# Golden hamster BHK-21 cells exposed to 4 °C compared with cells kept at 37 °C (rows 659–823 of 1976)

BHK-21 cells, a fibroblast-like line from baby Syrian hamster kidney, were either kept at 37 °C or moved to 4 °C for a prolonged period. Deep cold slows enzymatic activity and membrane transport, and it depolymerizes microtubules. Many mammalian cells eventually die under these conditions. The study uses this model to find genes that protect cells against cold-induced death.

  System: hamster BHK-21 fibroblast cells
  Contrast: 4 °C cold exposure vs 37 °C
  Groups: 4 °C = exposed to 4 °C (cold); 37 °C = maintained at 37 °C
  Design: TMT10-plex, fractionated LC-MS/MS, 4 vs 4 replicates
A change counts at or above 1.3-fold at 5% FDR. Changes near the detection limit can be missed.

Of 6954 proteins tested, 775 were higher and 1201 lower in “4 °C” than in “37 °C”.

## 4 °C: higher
Ncdn (Neurochondrin): 1.4x, 4/4 agree, q=3e-07; Fez2 (Fasciculation and elongation protein zeta-2 isoform X2): 1.4x, 4/4 agree, q=1e-06; Hectd1 (E3 ubiquitin-protein ligase): 1.4x, 4/4 agree, q=2e-07; LOC110341085 (Sepiapterin reductase-like): 1.4x, 4/4 agree, q=3e-06; Lats1 (non-specific serine/threonine protein kinase): 1.4x, 4/4 agree, q=2e-06; Eif4b (Eukaryotic translation initiation factor 4B): 1.4x, 4/4 agree, q=3e-07; Limd1 (LIM domain-containing protein 1): 1.4x, 4/4 agree, q=2e-06; Kif20a (Kinesin-like protein): 1.4x, 4/4 agree, q=9e-07; Tagln2 (Transgelin): 1.4x, 4/4 agree, q=8e-07; Znf706 (Zinc finger protein 706): 1.4x, 4/4 agree, q=8e-07; Espl1 (separase): 1.4x, 4/4 agree, q=1e-06; Rnf14 (RBR-type E3 ubiquitin transferase): 1.4x, 4/4 agree, q=2e-06; Pfdn1 (Prefoldin subunit 1): 1.4x, 4/4 agree, q=3e-05.
Ttc27 (Tetratricopeptide repeat protein 27): 1.4x, 4/4 agree, q=3e-07; Tepsin (AP-4 complex accessory subunit tepsin): 1.4x, 4/4 agree, q=3e-06; Zpr1 (Zinc finger protein ZPR1): 1.4x, 4/4 agree, q=3e-07; Rad18 (RING-type E3 ubiquitin transferase): 1.4x, 4/4 agree, q=1e-06; Prc1 (Protein regulator of cytokinesis 1): 1.4x, 4/4 agree, q=2e-05; Tbc1d2 (TBC1 domain family member 2A): 1.4x, 4/4 agree, q=2e-07; LOC110343134 (LisH domain-containing protein ARMC9): 1.4x, 4/4 agree, q=1e-06; Pxn (Paxillin): 1.4x, 4/4 agree, q=3e-07; Dab2 (Disabled homolog 2 isoform X1): 1.4x, 4/4 agree, q=3e-07; Szrd1 (SUZ domain-containing protein 1): 1.4x, 4/4 agree, q=2e-07; LOC106021697 (DNA mismatch repair protein Msh6): 1.4x, 4/4 agree, q=1e-06; Mnd1 (Meiotic nuclear division protein 1 homolog): 1.4x, 4/4 agree, q=5e-05; Crim1 (Cysteine-rich motor neuron 1 protein isoform X3): 1.4x, 4/4 agree, q=8e-07.
Heatr3 (HEAT repeat-containing protein 3 isoform X1): 1.4x, 4/4 agree, q=3e-07; Fgd6 (FYVE RhoGEF and PH domain-containing protein 6): 1.4x, 4/4 agree, q=6e-06; Mien1 (Migration and invasion enhancer 1): 1.4x, 4/4 agree, q=2e-06; Mettl5 (Methyltransferase-like protein 5): 1.4x, 4/4 agree, q=2e-06; Jmjd6 (Bifunctional arginine demethylase and lysyl-hydroxylase JMJD6): 1.4x, 4/4 agree, q=3e-07; Efnb2 (Ephrin-B2): 1.4x, 4/4 agree, q=8e-07; Sec14l1 (SEC14-like protein 1 isoform X2): 1.4x, 4/4 agree, q=8e-07; Srek1ip1 (Protein SREK1IP1): 1.4x, 4/4 agree, q=2e-05; Bicd1 (Protein bicaudal D homolog 1): 1.4x, 4/4 agree, q=1e-06; Ppp1r14a (Protein phosphatase 1 regulatory subunit 14): 1.4x, 4/4 agree, q=1e-06; Bach1 (Transcription regulator protein BACH1): 1.4x, 4/4 agree, q=2e-07; LOC101837183 (E2 ubiquitin-conjugating enzyme): 1.4x, 4/4 agree, q=3e-05; Dsn1 (Kinetochore-associated protein DSN1 homolog isoform X2): 1.4x, 4/4 agree, q=3e-06.
Dus1l (tRNA-dihydrouridine(16/17) synthase): 1.4x, 4/4 agree, q=2e-05; Rpgr (X-linked retinitis pigmentosa GTPase regulator isoform X4): 1.4x, 4/4 agree, q=1e-05; Cab39 (Calcium-binding protein 39): 1.4x, 4/4 agree, q=5e-07; Ube2b (Ubiquitin-conjugating enzyme E2 B): 1.4x, 4/4 agree, q=3e-05; Trafd1 (TRAF-type zinc finger domain-containing protein 1): 1.4x, 4/4 agree, q=5e-07; Map2k3 (mitogen-activated protein kinase kinase): 1.4x, 4/4 agree, q=2e-06; Cuta (Protein CutA isoform X2): 1.4x, 4/4 agree, q=0.002; LOC101838995 (Protein LDOC1): 1.4x, 4/4 agree, q=4e-05; Ankrd52 (Serine/threonine-protein phosphatase 6 regulatory ankyrin repeat subunit C): 1.4x, 4/4 agree, q=2e-06; Tbcb (Tubulin-folding cofactor B): 1.4x, 4/4 agree, q=3e-07; Camsap2 (Calmodulin-regulated spectrin-associated protein 2 isoform X2): 1.4x, 4/4 agree, q=3e-07; Morf4l2 (Mortality factor 4-like protein 2): 1.4x, 4/4 agree, q=3e-07; Rwdd4 (RWD domain-containing protein 4 isoform X3): 1.4x, 4/4 agree, q=1e-06.
Nt5dc1 (5'-nucleotidase domain-containing protein 1 isoform X2): 1.4x, 4/4 agree, q=5e-07; Ranbp1 (Ran-specific GTPase-activating protein): 1.4x, 4/4 agree, q=1e-06; Arhgef5 (Rho guanine nucleotide exchange factor 5 isoform X2): 1.4x, 4/4 agree, q=6e-06; Rpe (Ribulose-phosphate 3-epimerase): 1.4x, 4/4 agree, q=2e-05; Kiaa1524 (Protein CIP2A): 1.4x, 4/4 agree, q=3e-07; Dennd5b (DENN domain-containing protein 5B): 1.4x, 4/4 agree, q=7e-06; Dph5 (Diphthine methyl ester synthase): 1.4x, 4/4 agree, q=2e-05; Umps (Uridine 5'-monophosphate synthase): 1.4x, 4/4 agree, q=3e-07; Fblim1 (Filamin-binding LIM protein 1): 1.4x, 4/4 agree, q=5e-07; Prim2 (DNA primase large subunit): 1.4x, 4/4 agree, q=1e-05; Zyx (Zyxin): 1.4x, 4/4 agree, q=9e-06; LOC106022912 (HECT-type E3 ubiquitin transferase): 1.4x, 4/4 agree, q=0.0003; Gart (Trifunctional purine biosynthetic protein adenosine-3): 1.4x, 4/4 agree, q=3e-07.
Sbno1 (Protein strawberry notch homolog 1): 1.4x, 4/4 agree, q=8e-07; Krt20 (Keratin type I cytoskeletal 20): 1.4x, 4/4 agree, q=4e-06; Tbca (Tubulin-specific chaperone A): 1.4x, 4/4 agree, q=0.002; Pole3 (DNA polymerase epsilon subunit 3): 1.4x, 4/4 agree, q=8e-07; Fam3a (Protein FAM3A): 1.4x, 4/4 agree, q=2e-05; Chmp7 (Charged multivesicular body protein 7): 1.4x, 4/4 agree, q=4e-07; Sh3pxd2a (SH3 and PX domain-containing protein 2A isoform X2): 1.4x, 4/4 agree, q=3e-07; Ube2g1 (E2 ubiquitin-conjugating enzyme): 1.4x, 4/4 agree, q=7e-07; Polr1c (DNA-directed RNA polymerases I and III subunit RPAC1): 1.4x, 4/4 agree, q=4e-07; Arfgap2 (ADP-ribosylation factor GTPase-activating protein 2): 1.4x, 4/4 agree, q=1e-06; Rabggtb (Geranylgeranyl transferase type-2 subunit beta): 1.4x, 4/4 agree, q=2e-06; Pak3 (Serine/threonine-protein kinase PAK 3): 1.4x, 4/4 agree, q=4e-07; LOC101836120 (Pseudouridine-5'-phosphatase): 1.4x, 4/4 agree, q=4e-07.
Eef2 (Elongation factor 2): 1.4x, 4/4 agree, q=4e-07; Znf277 (Zinc finger protein 277): 1.4x, 4/4 agree, q=2e-06; Pbk (Lymphokine-activated Killer T-cell-originated protein kinase): 1.4x, 4/4 agree, q=3e-06; Map3k3 (Mitogen-activated protein kinase kinase kinase 3): 1.4x, 4/4 agree, q=0.0002.

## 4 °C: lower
Scamp2 (Secretory carrier-associated membrane protein): 1.5x, 4/4 agree, q=4e-05; Nid2 (Nidogen-2): 1.5x, 4/4 agree, q=1e-07; Stoml2 (Stomatin-like protein 2 mitochondrial isoform X1): 1.5x, 4/4 agree, q=1e-07; LOC101828080 (Histone H1.1): 1.5x, 4/4 agree, q=5e-06; Olfml3 (Olfactomedin-like protein 3): 1.5x, 4/4 agree, q=2e-05; Aldh18a1 (Delta-1-pyrroline-5-carboxylate synthase): 1.5x, 4/4 agree, q=3e-07; Med10 (Mediator of RNA polymerase II transcription subunit 10): 1.5x, 4/4 agree, q=0.002; Mydgf (Myeloid-derived growth factor): 1.5x, 4/4 agree, q=1e-07; Zmpste24 (CAAX prenyl protease): 1.5x, 4/4 agree, q=1e-07; Vamp2 (Vesicle-associated membrane protein 2): 1.5x, 4/4 agree, q=1e-06; Gls (glutaminase): 1.5x, 4/4 agree, q=9e-07; Chid1 (Chitinase domain-containing protein 1): 1.5x, 4/4 agree, q=6e-07; Osbpl8 (Oxysterol-binding protein): 1.5x, 4/4 agree, q=2e-07; Slc3a2 (4F2 cell-surface antigen heavy chain isoform X1): 1.5x, 4/4 agree, q=1e-06; Tmem109 (Transmembrane protein 109): 1.5x, 4/4 agree, q=0.01; Zbtb20 (Zinc finger and BTB domain-containing protein 20 isoform X1): 1.5x, 4/4 agree, q=8e-07; Mpc2 (Mitochondrial pyruvate carrier): 1.5x, 4/4 agree, q=7e-07; Tmem9 (Transmembrane protein 9 isoform X2): 1.5x, 4/4 agree, q=2e-06; Mlec (Malectin): 1.5x, 4/4 agree, q=1e-07; Mcam (Cell surface glycoprotein MUC18 isoform X1): 1.5x, 4/4 agree, q=4e-07; Agpat3 (1-acyl-sn-glycerol-3-phosphate acyltransferase gamma): 1.5x, 4/4 agree, q=2e-07; Alg5 (dolichyl-phosphate beta-glucosyltransferase): 1.5x, 4/4 agree, q=2e-07; Xpnpep3 (Probable Xaa-Pro aminopeptidase 3): 1.5x, 4/4 agree, q=2e-07; Sec61a1 (Protein transport protein Sec61 subunit alpha isoform 1): 1.5x, 4/4 agree, q=7e-07; Acads (Short-chain specific acyl-CoA dehydrogenase mitochondrial): 1.5x, 4/4 agree, q=1e-07; Pdia3 (Protein disulfide-isomerase): 1.5x, 4/4 agree, q=3e-07; Erap1 (Aminopeptidase): 1.5x, 4/4 agree, q=2e-07; Idh3b (Isocitrate dehydrogenase): 1.5x, 4/4 agree, q=1e-07; Acsf3 (Acyl-CoA synthetase family member 3 mitochondrial isoform X1): 1.5x, 4/4 agree, q=2e-07.
LOC101839974 (Cytochrome b-c1 complex subunit Rieske mitochondrial): 1.5x, 4/4 agree, q=2e-07; Cdh15 (Cadherin-15): 1.5x, 4/4 agree, q=2e-06; Rpn2 (Dolichyl-diphosphooligosaccharide--protein glycosyltransferase subunit 2): 1.5x, 4/4 agree, q=6e-07; Gstk1 (Glutathione S-transferase kappa): 1.5x, 4/4 agree, q=1e-07; LOC101839163 (Cytochrome c oxidase assembly protein COX15 homolog): 1.5x, 4/4 agree, q=1e-06; Slc26a11 (Sodium-independent sulfate anion transporter isoform X1): 1.5x, 4/4 agree, q=1e-06; Lamp1 (Lysosome-associated membrane glycoprotein 1): 1.5x, 4/4 agree, q=1e-07; Dguok (Deoxyguanosine kinase mitochondrial isoform X1): 1.5x, 4/4 agree, q=2e-07; Poglut1 (Protein O-glucosyltransferase 1 isoform X1): 1.5x, 4/4 agree, q=1e-07; Mboat1 (Lysophospholipid acyltransferase 1 isoform X3): 1.5x, 4/4 agree, q=0.0002; Cars2 (cysteine--tRNA ligase): 1.5x, 4/4 agree, q=1e-07; Eci1 (Enoyl-CoA delta isomerase 1 mitochondrial): 1.5x, 4/4 agree, q=1e-07; Tmem55a (Phosphatidylinositol-4 5-bisphosphate 4-phosphatase): 1.5x, 4/4 agree, q=2e-07; Flrt3 (Leucine-rich repeat transmembrane protein FLRT3): 1.5x, 4/4 agree, q=2e-05; Tenm4 (Teneurin-4): 1.5x, 4/4 agree, q=2e-07; L2hgdh (L-2-hydroxyglutarate dehydrogenase mitochondrial): 1.5x, 4/4 agree, q=1e-07; Fmo1 (Flavin-containing monooxygenase): 1.5x, 4/4 agree, q=8e-07; Sccpdh (Saccharopine dehydrogenase-like oxidoreductase): 1.5x, 4/4 agree, q=1e-07; Rnf13 (RING-type E3 ubiquitin transferase): 1.5x, 4/4 agree, q=2e-07; Amacr (Alpha-methylacyl-CoA racemase isoform X1): 1.5x, 4/4 agree, q=1e-07; Acp5 (Tartrate-resistant acid phosphatase type 5): 1.5x, 4/4 agree, q=2e-06; Dnase2 (Deoxyribonuclease-2-alpha): 1.5x, 4/4 agree, q=1e-07; Aifm1 (Apoptosis-inducing factor 1 mitochondrial isoform X1): 1.5x, 4/4 agree, q=1e-07; Hsdl2 (Hydroxysteroid dehydrogenase-like protein 2): 1.5x, 4/4 agree, q=1e-07; LOC101830943 (protein disulfide-isomerase): 1.5x, 4/4 agree, q=4e-06; Adck5 (Uncharacterized aarF domain-containing protein kinase 5 isoform X2): 1.5x, 4/4 agree, q=2e-06; Wls (Protein wntless homolog): 1.5x, 4/4 agree, q=2e-07; Gosr2 (Golgi SNAP receptor complex member 2 isoform X2): 1.5x, 4/4 agree, q=8e-05; Mlycd (Malonyl-CoA decarboxylase mitochondrial): 1.5x, 4/4 agree, q=1e-07.
Flot2 (Flotillin): 1.5x, 4/4 agree, q=1e-07; Fkbp7 (peptidylprolyl isomerase): 1.5x, 4/4 agree, q=2e-07; Bckdha (2-oxoisovalerate dehydrogenase subunit alpha): 1.5x, 4/4 agree, q=2e-07; Ssr3 (Translocon-associated protein subunit gamma): 1.5x, 4/4 agree, q=2e-07; Ssr4 (Translocon-associated protein subunit delta): 1.5x, 4/4 agree, q=2e-07; Hadhb (Trifunctional enzyme subunit beta mitochondrial): 1.5x, 4/4 agree, q=1e-07; Suclg2 (Succinate--CoA ligase): 1.5x, 4/4 agree, q=1e-07; Znf280d (Zinc finger protein 280D isoform X2): 1.5x, 4/4 agree, q=3e-07; Pdk2 (Protein-serine/threonine kinase): 1.5x, 4/4 agree, q=2e-06; LOC101834951 (25-hydroxycholesterol 7-alpha-hydroxylase): 1.5x, 4/4 agree, q=8e-07; Tmed2 (Transmembrane emp24 domain-containing protein 2): 1.5x, 4/4 agree, q=4e-07; Atp5i (ATP synthase subunit e mitochondrial): 1.5x, 4/4 agree, q=5e-06; Bckdhb (3-methyl-2-oxobutanoate dehydrogenase (2-methylpropanoyl-transferring)): 1.5x, 4/4 agree, q=2e-07; Hdhd5 (Haloacid dehalogenase-like hydrolase domain-containing 5 isoform X1): 1.5x, 4/4 agree, q=2e-07; Grn (Granulins): 1.5x, 4/4 agree, q=5e-06; Hibch (3-hydroxyisobutyryl-CoA hydrolase): 1.5x, 4/4 agree, q=2e-07; Card19 (Caspase recruitment domain-containing protein 19 isoform X1): 1.5x, 4/4 agree, q=2e-07; Nrp2 (Neuropilin): 1.5x, 4/4 agree, q=2e-05; Ctdnep1 (protein-serine/threonine phosphatase): 1.5x, 4/4 agree, q=6e-07; Rtn3 (Reticulon): 1.5x, 4/4 agree, q=0.001; Maip1 (M-AAA protease-interacting protein 1 mitochondrial): 1.5x, 4/4 agree, q=2e-07; Ncam1 (Neural cell adhesion molecule 1 isoform X2): 1.5x, 4/4 agree, q=2e-07; Slc25a1 (Citrate transport protein): 1.5x, 4/4 agree, q=2e-07; Iars2 (isoleucine--tRNA ligase): 1.5x, 4/4 agree, q=1e-07; LOC101841486 (UDP-glucuronosyltransferase): 1.5x, 4/4 agree, q=1e-07.